# Uncharacterized protein (OsI_08819), Oryza sativa

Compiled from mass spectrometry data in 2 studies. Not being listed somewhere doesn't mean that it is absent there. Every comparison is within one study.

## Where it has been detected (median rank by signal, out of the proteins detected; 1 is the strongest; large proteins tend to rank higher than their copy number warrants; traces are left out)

- leaf: #5600 of 10000 (1 study)

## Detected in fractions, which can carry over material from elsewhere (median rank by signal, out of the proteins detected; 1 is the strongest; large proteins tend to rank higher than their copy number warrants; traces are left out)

- leaf sheath, plasma membrane: #480 of 1900 (1 study)
- leaf, plasma membrane: #600 of 2000 (1 study)